# Hrb87F, Heterogeneous nuclear ribonucleoprotein 87F, Drosophila melanogaster

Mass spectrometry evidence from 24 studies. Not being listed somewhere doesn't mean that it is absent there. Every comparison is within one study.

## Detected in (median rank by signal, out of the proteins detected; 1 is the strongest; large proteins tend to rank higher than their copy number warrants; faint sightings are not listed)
testis; #290 of 5700 (1 study)
S2R+ cells; #640 of 4200 (1 study)
embryo; #400 of 1600 (1 study)
S2 cells (Drosophila melanogaster with Cricket paralysis virus); #370 of 1400 (1 study)
S2 cells; #380 of 1400 (1 study)
head; #770 of 4600 (4 studies, 350 to 1100)
preblastoderm embryo extract; #580 of 2500 (1 study)
midgut; #840 of 2400 (1 study)
whole body; #1100 of 3100 (3 studies, 710 to 1200)
larva; #1600 of 5100 (2 studies, 650 to 2500)
flight muscle; #1200 of 2200 (1 study)
prepupa; #3000 of 6900 (1 study)

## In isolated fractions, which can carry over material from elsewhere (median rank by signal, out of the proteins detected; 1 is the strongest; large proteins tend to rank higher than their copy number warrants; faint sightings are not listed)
L2-4 cells, chromatin; #35 of 3400 (1 study)
L2-4 cells, soluble nuclear extract; #73 of 3800 (1 study)
Kc167 cells, nucleus; #120 of 3600 (1 study)
L2-4 cells, final pellet; #210 of 3300 (1 study)
embryo, nucleus; #380 of 3600 (1 study)
L2-4 cells, membranes; #400 of 3900 (1 study)
L2-4 cells, cytoplasm; #390 of 3300 (1 study)
embryo, nuclear matrix; #310 of 1300 (1 study)
S2 cells, lipid droplets; #690 of 4100 (1 study)

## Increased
0 h RPF vs -4 h RPF [midguts of w1118 Drosophila melanogaster animals]: 1.6-fold (n=4)

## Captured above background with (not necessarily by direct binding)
Sickie co-immunoprecipitation vs mCherry control [co-immunoprecipitates from Drosophila melanogaster tissue]: quantified only in Sickie pull-down (n=3)
H2A.Z-FlagHA pull-down vs control pull-down [anti-FLAG pull-downs from Drosophila melanogaster ovaries]: quantified only in H2A.Z bait (n=3)
Flag-Blanks pull-down vs untagged parental cells [anti-FLAG pull-downs from Drosophila melanogaster S2 cells]: 3.2-fold (n=3)

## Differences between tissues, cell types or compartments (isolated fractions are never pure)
jump muscle vs flight muscle [Drosophila melanogaster]: 1.8-fold higher (n=2)